CHA1 (L-serine ammonia-lyase), Candida albicans [A0A1D8PGA8]

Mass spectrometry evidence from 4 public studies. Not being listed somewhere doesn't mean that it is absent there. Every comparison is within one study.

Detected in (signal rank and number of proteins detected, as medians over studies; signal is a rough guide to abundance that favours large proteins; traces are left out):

- cultured cells	no. 1500 of 4100 (2 studies, 1100 to 1900)
- bone marrow-derived macrophages (Mus musculus with Candida albicans)	no. 6300 of 9300 (1 study)

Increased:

- Candida albicans SC5314 cells | Spider medium vs YNB minimal medium | 5.7x (n=4)

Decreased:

- Candida albicans cells | gid5 deletion vs wild type | 3.6x (n=3)
- Candida albicans cells | gid4 deletion vs wild type, before copper stress | 5.5x (n=3)
- Candida albicans cells | gid4 deletion vs wild type, 15 min copper stress | 3.3x (n=3)
- Candida albicans cells | gid4 deletion vs wild type, 60 min copper stress | 2.9x (n=2)